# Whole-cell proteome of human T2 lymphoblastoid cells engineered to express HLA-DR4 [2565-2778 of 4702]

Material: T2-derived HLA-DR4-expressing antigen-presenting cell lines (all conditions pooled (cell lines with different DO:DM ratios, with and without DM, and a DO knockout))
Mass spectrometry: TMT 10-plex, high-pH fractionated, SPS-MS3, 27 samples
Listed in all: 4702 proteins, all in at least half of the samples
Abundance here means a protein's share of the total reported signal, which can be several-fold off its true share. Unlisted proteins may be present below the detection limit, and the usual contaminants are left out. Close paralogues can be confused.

| gene or accession | description | abundance (ppm) | found in |
| --- | --- | --- | --- |
| MTIF3 | Mitochondrial translational initiation factor 3, isoform CRA_a | 76 | 18/27 |
| VPS26A | Vacuolar protein sorting-associated protein 26A | 76 | 27/27 |
| MMUT | Methylmalonyl-CoA mutase, mitochondrial | 76 | 27/27 |
| COMMD3-BMI1 | Protein COMMD3-BMI1 | 75 | 27/27 |
| GOLGA2 | Golgin subfamily A member 2 | 75 | 27/27 |
| TMED7 | Transmembrane emp24 domain-containing protein 7 | 75 | 27/27 |
| ALDH6A1 | Methylmalonate-semialdehyde/malonate-semialdehyde dehydrogenase [acylating], mitochondrial | 75 | 27/27 |
| UNC45A | Protein unc-45 homolog A | 75 | 27/27 |
| KIAA0323 | KIAA0323, isoform CRA_a | 75 | 27/27 |
| CD47 | Leukocyte surface antigen CD47 | 75 | 27/27 |
| CDC27 | Cell division cycle 27, isoform CRA_c | 75 | 18/27 |
| TXNL4A | Thioredoxin-like protein 4A | 75 | 27/27 |
| MRPS34 | 28S ribosomal protein S34, mitochondrial | 75 | 27/27 |
| FOCAD | Focadhesin | 75 | 18/27 |
| SP4 | Transcription factor Sp4 | 75 | 27/27 |
| RUFY1 | RUN and FYVE domain-containing protein 1 | 75 | 27/27 |
| SPACIA1 | Synoviocyte proliferation-associated in collagen-induced arthritis 1 | 75 | 27/27 |
| AGFG1 | ArfGAP with FG repeats 1 isoform 2 | 75 | 27/27 |
| CXXC1 | CXXC-type zinc finger protein 1 | 75 | 27/27 |
| LACTB | Serine beta-lactamase-like protein LACTB, mitochondrial | 75 | 27/27 |
| TRIM24 | Transcription intermediary factor 1-alpha | 75 | 18/27 |
| DHTKD1 | 2-oxoadipate dehydrogenase complex component E1 | 74 | 18/27 |
| MOB3A | MOB kinase activator 3A | 74 | 27/27 |
| KRR1 | KRR1 small subunit processome component homolog | 74 | 27/27 |
| EXOSC2 | Exosome complex component RRP4 | 74 | 27/27 |
| GALNT2 | Polypeptide N-acetylgalactosaminyltransferase 2 | 74 | 27/27 |
| MTMR6 | Phosphatidylinositol-3,5-bisphosphate 3-phosphatase MTMR6 | 74 | 18/27 |
| NDUFA7 | NDUFA7 protein | 74 | 27/27 |
| EXOC4 | Exocyst complex component 4 | 74 | 27/27 |
| SYNJ2BP-COX16 | Protein SYNJ2BP-COX16 | 74 | 27/27 |
| ITPR3 | Inositol 1,4,5-trisphosphate-gated calcium channel ITPR3 | 74 | 18/27 |
| AHCYL1 | S-adenosylhomocysteine hydrolase-like protein 1 | 74 | 27/27 |
| ATL2 | Atlastin-2 | 74 | 27/27 |
| AKAP9 | A-kinase anchor protein 9 | 74 | 27/27 |
| ELP2 | Elongator complex protein 2 | 74 | 27/27 |
| UHRF1 | E3 ubiquitin-protein ligase UHRF1 | 74 | 27/27 |
| CRLF3 | Cytokine receptor-like factor 3 | 74 | 27/27 |
| EXOSC4 | Exosome complex component RRP41 | 74 | 27/27 |
| PPP4R2 | Serine/threonine-protein phosphatase 4 regulatory subunit 2 | 74 | 27/27 |
| B4DMU8 | cDNA FLJ53063, highly similar to Tubulin beta-7 chain | 74 | 27/27 |
| OBI1 | ORC ubiquitin ligase 1 | 73 | 27/27 |
| EXOSC5 | Exosome complex component RRP46 | 73 | 27/27 |
| TMA7 | Translation machinery-associated protein 7 | 73 | 27/27 |
| BAG6 | Large proline-rich protein BAG6 | 73 | 18/27 |
| PARVG | Gamma-parvin | 73 | 27/27 |
| NEMF | Ribosome quality control complex subunit NEMF | 73 | 27/27 |
| ATP5F1D | ATP synthase F(1) complex subunit delta, mitochondrial | 73 | 27/27 |
| SPAG7 | Sperm-associated antigen 7 | 73 | 27/27 |
| CTU2 | Cytoplasmic tRNA 2-thiolation protein 2 | 73 | 27/27 |
| DDX51 | ATP-dependent RNA helicase DDX51 | 73 | 27/27 |
| CGN | Cingulin | 73 | 27/27 |
| FECH | Ferrochelatase, mitochondrial | 73 | 27/27 |
| MPHOSPH9 | M-phase phosphoprotein 9 | 72 | 18/27 |
| ISG15 | Ubiquitin-like protein ISG15 | 72 | 18/27 |
| TXNRD2 | Thioredoxin reductase 2, mitochondrial | 72 | 27/27 |
| FAM195B | HCG1818442, isoform CRA_a | 72 | 27/27 |
| PAXX | Protein PAXX | 72 | 27/27 |
| N4BP1 | NEDD4-binding protein 1 | 72 | 27/27 |
| GCFC2 | Intron Large complex component GCFC2 | 72 | 18/27 |
| AHCTF1 | Protein ELYS | 72 | 27/27 |
| GM2A | Ganglioside GM2 activator | 72 | 27/27 |
| SENP3 | Sentrin-specific protease 3 | 72 | 27/27 |
| ACTR1B | Beta-centractin | 72 | 27/27 |
| DOCK11 | Dedicator of cytokinesis protein 11 | 72 | 18/27 |
| B2R739 | cDNA, FLJ93269, highly similar to Homo sapiens mitochondrial ribosomal protein L15 (MRPL15), nuclear gene encoding mitochondrial protein, mRNA | 72 | 27/27 |
| IREB2 | Iron-responsive element-binding protein 2 | 72 | 27/27 |
| RASSF4 | Ras association domain-containing protein 4 | 72 | 27/27 |
| A0A0A6YZ17 | Ubiquitin specific protease 13 | 72 | 27/27 |
| RAB5B | Ras-related protein Rab-5B | 72 | 27/27 |
| BCAS1 | Breast carcinoma amplified sequence 1 | 72 | 26/27 |
| ADAM10 | ADAM metallopeptidase domain 10, isoform CRA_b | 72 | 18/27 |
| MGC16169 | Uncharacterized protein | 72 | 27/27 |
| B3KRM2 | Serine/threonine-protein phosphatase | 72 | 27/27 |
| A8K3Y8 | Protein MEMO1 | 71 | 27/27 |
| SZRD1 | SUZ RNA-binding domain-containing | 71 | 27/27 |
| GALK1 | Galactokinase | 71 | 27/27 |
| EXOC7 | Exocyst complex component 7 | 71 | 18/27 |
| B2RCD8 | cDNA, FLJ96012, highly similar to Homo sapiens interferon regulatory factor 2 binding protein 1 (IRF2BP1), mRNA | 71 | 27/27 |
| GALNT7 | N-acetylgalactosaminyltransferase 7 | 71 | 27/27 |
| NDUFB5 | NADH dehydrogenase [ubiquinone] 1 beta subcomplex subunit 5, mitochondrial | 71 | 27/27 |
| HDDC2 | 5'-deoxynucleotidase HDDC2 | 71 | 27/27 |
| MRPS35 | Small ribosomal subunit protein mS35 | 71 | 27/27 |
| MED1 | Mediator of RNA polymerase II transcription subunit 1 | 71 | 27/27 |
| FLJ20323 | Uncharacterized protein | 71 | 27/27 |
| CCS | Copper chaperone for superoxide dismutase | 71 | 27/27 |
| DCTN3 | Dynactin subunit 3 | 71 | 27/27 |
| KIAA1143 | KIAA1143, isoform CRA_a | 71 | 27/27 |
| B2R7N6 | Amino acid transporter | 71 | 27/27 |
| TMEM135 | Transmembrane protein 135 | 70 | 18/27 |
| RPRD2 | Regulation of nuclear pre-mRNA domain-containing protein 2 | 70 | 18/27 |
| FNDC3A | Fibronectin type III domain containing 3A, isoform CRA_d | 70 | 27/27 |
| NUDT3 | Diphosphoinositol polyphosphate phosphohydrolase 1 | 70 | 27/27 |
| SMARCD2 | SWI/SNF-related matrix-associated actin-dependent regulator of chromatin subfamily D member 2 | 70 | 27/27 |
| RTN4 | Reticulon-4 | 70 | 18/27 |
| HZGJ | Dynein axonemal assembly factor 10 | 70 | 27/27 |
| RRM2B | Ribonucleoside-diphosphate reductase subunit M2 B | 70 | 27/27 |
| A8K032 | Translocating chain-associated membrane protein | 70 | 27/27 |
| COPZ1 | Coatomer subunit zeta-1 | 70 | 27/27 |
| AP2S1 | AP-2 complex subunit sigma | 70 | 27/27 |
| KIAA1033 | KIAA1033 protein | 70 | 18/27 |
| RGS3 | Regulator of G-protein signaling 3 | 70 | 27/27 |
| PDPR | Pyruvate dehydrogenase phosphatase regulatory subunit, mitochondrial | 70 | 27/27 |
| SMPD4 | Sphingomyelin phosphodiesterase 4 | 70 | 27/27 |
| RPE | Ribulose-phosphate 3-epimerase | 70 | 27/27 |
| TRADD | Tumor necrosis factor receptor type 1-associated DEATH domain protein | 70 | 27/27 |
| RAP2B | Ras-related protein Rap-2b | 70 | 27/27 |
| CLCN3 | H(+)/Cl(-) exchange transporter 3 | 70 | 27/27 |
| LOC51064 | Glutathione S-transferase kappa 1 | 70 | 27/27 |
| HSD17B8 | (3R)-3-hydroxyacyl-CoA dehydrogenase | 70 | 18/27 |
| A0A140VJZ4 | Testicular tissue protein Li 221 | 70 | 27/27 |
| TTC27 | Tetratricopeptide repeat protein 27 | 70 | 18/27 |
| DMAP1 | DNA methyltransferase 1-associated protein 1 | 70 | 27/27 |
| NMI | N-myc-interactor | 70 | 27/27 |
| AACS | Acetoacetyl-CoA synthetase, isoform CRA_b | 69 | 27/27 |
| METTL16 | RNA N(6)-adenosine-methyltransferase METTL16 | 69 | 27/27 |
| SCAF8 | Protein SCAF8 | 69 | 27/27 |
| ABI1 | Abl interactor 1 | 69 | 27/27 |
| MRPL17 | Large ribosomal subunit protein bL17m | 69 | 27/27 |
| CCDC88A | Girdin | 69 | 27/27 |
| SCAMP3 | Secretory carrier-associated membrane protein 3 | 69 | 27/27 |
| B2R6J3 | cDNA, FLJ92974, highly similar to Homo sapiens methylmalonic aciduria (cobalamin deficiency) type B(MMAB), mRNA | 69 | 27/27 |
| ALDH4A1 | Aldehyde dehydrogenase 4 family, member A1, isoform CRA_a | 69 | 27/27 |
| LNPK | Endoplasmic reticulum junction formation protein lunapark | 69 | 27/27 |
| LANCL2 | LanC-like protein 2 | 69 | 27/27 |
| QRICH1 | Glutamine-rich 1 | 69 | 18/27 |
| ATP6V0D1 | V-type proton ATPase subunit d 1 | 69 | 27/27 |
| B3KP90 | cDNA FLJ31447 fis, clone NT2NE2000913, highly similar to Protein phosphatase 2C isoform beta (EC 3.1.3.16) | 69 | 27/27 |
| CYLD | Ubiquitin carboxyl-terminal hydrolase CYLD | 69 | 27/27 |
| UBE2E1 | Ubiquitin-conjugating enzyme E2 E1 | 68 | 27/27 |
| RNF31 | E3 ubiquitin-protein ligase RNF31 | 68 | 27/27 |
| PYCARD | Apoptosis-associated speck-like protein containing a CARD | 68 | 27/27 |
| DLG1 | Disks large homolog 1 | 68 | 27/27 |
| COA3 | Cytochrome c oxidase assembly factor 3 homolog, mitochondrial | 68 | 27/27 |
| PALD1 | Paladin | 68 | 27/27 |
| STAMBP | STAM-binding protein | 68 | 27/27 |
| MBD2 | Methyl-CpG-binding domain protein 2 | 68 | 27/27 |
| CSTF1 | Cleavage stimulation factor subunit 1 | 68 | 27/27 |
| PSPH | Phosphoserine phosphatase, isoform CRA_b | 68 | 27/27 |
| B2R7E8 | cDNA, FLJ93412, highly similar to Homo sapiens replication protein A2, 32kDa (RPA2), mRNA | 68 | 27/27 |
| B4E2A6 | cDNA FLJ55508, highly similar to Sad1/unc-84-like protein 2 | 68 | 27/27 |
| MYO18A | Unconventional myosin-XVIIIa | 68 | 27/27 |
| C11orf48 | Alternative protein C11orf48 | 68 | 27/27 |
| ABI3 | ABI gene family member 3 | 68 | 27/27 |
| NDUFA12 | NADH dehydrogenase [ubiquinone] 1 alpha subcomplex subunit 12 | 68 | 27/27 |
| WDR11 | WD repeat-containing protein 11 | 68 | 18/27 |
| FBXO38 | F-box only protein 38 | 68 | 18/27 |
| PPP2R5E | Serine/threonine-protein phosphatase 2A 56 kDa regulatory subunit epsilon isoform | 68 | 18/27 |
| A0A024QYR3 | Dinucleotide oxidase disulfide thiol exchanger 3 superfamily member 4 | 68 | 24/27 |
| A8KA33 | cDNA FLJ76690, highly similar to Homo sapiens neuronal protein isoform a mRNA | 68 | 27/27 |
| HM13 | Signal peptide peptidase | 67 | 27/27 |
| NDUFB7 | NADH dehydrogenase [ubiquinone] 1 beta subcomplex subunit 7 | 67 | 18/27 |
| MRPL20 | Large ribosomal subunit protein bL20m | 67 | 27/27 |
| RHOF | Rho-related GTP-binding protein RhoF | 67 | 27/27 |
| SPG11 | Spatacsin | 67 | 27/27 |
| A0A140VKA9 | Testis secretory sperm-binding protein Li 236P | 67 | 18/27 |
| ZYX | Zyxin | 67 | 27/27 |
| MAP4K1 | Mitogen-activated protein kinase kinase kinase kinase 1 | 67 | 27/27 |
| ARL1 | ADP-ribosylation factor-like protein 1 | 67 | 27/27 |
| VPS36 | Vacuolar protein-sorting-associated protein 36 | 67 | 27/27 |
| B2RDV7 | tRNA-dihydrouridine(47) synthase | 67 | 18/27 |
| B2R8U9 | Caspase | 67 | 27/27 |
| BUD31 | Protein BUD31 homolog | 67 | 27/27 |
| B3KPX5 | cDNA FLJ32418 fis, clone SKMUS2000863, weakly similar to PROBABLE ASPARAGINYL-TRNA SYNTHETASE (EC 6.1.1.22) | 67 | 27/27 |
| CCDC93 | Coiled-coil domain-containing protein 93 | 67 | 18/27 |
| LAGE3 | EKC/KEOPS complex subunit LAGE3 | 67 | 27/27 |
| B4DL07 | cDNA FLJ53353, highly similar to ATP-binding cassette sub-family D member 3 | 67 | 27/27 |
| DBR1 | Lariat debranching enzyme | 66 | 27/27 |
| NEDD4L | E3 ubiquitin-protein ligase NEDD4-like | 66 | 18/27 |
| RPL7L1 | Ribosomal protein L7-like 1, isoform CRA_b | 66 | 27/27 |
| S100A4 | Protein S100-A4 | 66 | 27/27 |
| ZNF609 | Zinc finger protein 609 | 66 | 27/27 |
| HIF1AN | Hypoxia-inducible factor 1-alpha inhibitor | 66 | 18/27 |
| MGA | MAX gene-associated protein | 66 | 27/27 |
| SCO2 | Protein SCO2 homolog, mitochondrial | 66 | 18/27 |
| UNC119 | Protein unc-119 homolog A | 66 | 27/27 |
| ARMC6 | Armadillo repeat-containing protein 6 | 66 | 27/27 |
| PDCL3 | Phosducin-like protein 3 | 66 | 18/27 |
| FKBP1A | Peptidyl-prolyl cis-trans isomerase | 65 | 27/27 |
| INTS14 | Integrator complex subunit 14 | 65 | 27/27 |
| RBPJ | Recombining binding protein suppressor of hairless | 65 | 27/27 |
| XPO4 | Exportin-4 | 65 | 27/27 |
| DCUN1D1 | DCN1-like protein 1 | 65 | 27/27 |
| PLGRKT | Plasminogen receptor (KT) | 65 | 18/27 |
| CENPF | Centromere protein F | 65 | 27/27 |
| MRPS6 | Small ribosomal subunit protein bS6m | 65 | 27/27 |
| B2RBI2 | cDNA, FLJ95525, highly similar to Homo sapiens synapse associated protein 1, SAP47 homolog (Drosophila) (SYAP1), mRNA | 65 | 27/27 |
| ITGB7 | Integrin beta-7 | 65 | 27/27 |
| EIF2AK4 | eIF-2-alpha kinase GCN2 | 65 | 27/27 |
| ZMYM4 | Zinc finger MYM-type protein 4 | 65 | 27/27 |
| PPIL3 | Peptidyl-prolyl cis-trans isomerase | 65 | 18/27 |
| PREX1 | Phosphatidylinositol 3,4,5-trisphosphate-dependent Rac exchanger 1 protein | 65 | 27/27 |
| FTL | Ferritin light chain | 65 | 27/27 |
| TSSC1 | Protein TSSC1 | 65 | 27/27 |
| PLCB3 | 1-phosphatidylinositol 4,5-bisphosphate phosphodiesterase beta-3 | 65 | 27/27 |
| ATAD1 | Outer mitochondrial transmembrane helix translocase | 65 | 27/27 |
| GFM2 | Ribosome-releasing factor 2, mitochondrial | 64 | 27/27 |
| DDT | D-dopachrome decarboxylase | 64 | 27/27 |
| RFX1 | MHC class II regulatory factor RFX1 | 64 | 18/27 |
| MAPRE2 | Microtubule-associated protein RP/EB family member 2 | 64 | 27/27 |
| DNAJC17 | DnaJ homolog subfamily C member 17 | 64 | 18/27 |
| ADAM8 | Disintegrin and metalloproteinase domain-containing protein 8 | 64 | 27/27 |
| A8K7H4 | Origin recognition complex subunit 4 | 64 | 27/27 |
| APOO | MICOS complex subunit MIC26 | 64 | 27/27 |
| DDX31 | ATP-dependent DNA helicase DDX31 | 64 | 18/27 |
| IKZF3 | Zinc finger protein Aiolos | 64 | 27/27 |
| METTL13 | eEF1A lysine and N-terminal methyltransferase | 64 | 27/27 |
| RABL6 | Rab-like protein 6 | 64 | 27/27 |
| DPF2 | D4, zinc and double PHD fingers family 2, isoform CRA_a | 64 | 27/27 |
| A0A140VK92 | Testis secretory sperm-binding protein Li 219p | 64 | 27/27 |
| FAM3C | Protein FAM3C | 64 | 27/27 |
| PPCS | Phosphopantothenate--cysteine ligase | 64 | 27/27 |
| PAXBP1 | PAX3- and PAX7-binding protein 1 | 64 | 18/27 |
| ANKRD17 | Ankyrin repeat domain-containing protein 17 | 64 | 27/27 |
| CD300A | CMRF35-like molecule 8 | 64 | 27/27 |